Title: faxc-1 (GST N-terminal domain-containing protein) in Caenorhabditis elegans

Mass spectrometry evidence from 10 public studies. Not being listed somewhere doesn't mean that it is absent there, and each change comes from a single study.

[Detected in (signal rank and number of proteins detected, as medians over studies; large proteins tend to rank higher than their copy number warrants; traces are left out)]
- whole body; #1100 of 3100 (2 studies, 700 to 1500)
- whole organism; #1600 of 5100 (3 studies, 940 to 1700)
- whole animal; #1600 of 4700 (2 studies, 1500 to 1800)
- embryo; #1200 of 1900 (1 study)

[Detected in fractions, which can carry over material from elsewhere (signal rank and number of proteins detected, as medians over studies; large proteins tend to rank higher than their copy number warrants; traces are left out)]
- whole animal, insoluble fraction; #1100 of 3900 (1 study)

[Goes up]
- day 6 vs day 0, wild type, in insoluble protein aggregates from Caenorhabditis elegans: 3.4-fold (n=3)

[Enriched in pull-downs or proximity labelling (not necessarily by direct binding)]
- anti-Lys48-linked polyubiquitin IP vs anti-FLAG control IP, in immunoprecipitates from wild-type Caenorhabditis elegans at day 5 of adulthood: quantified only in K48 polyUb IP (n=3)
- GCN-1 pull-down vs N2 control, in GFP-Trap pull-downs from Caenorhabditis elegans: 2.2-fold (n=3)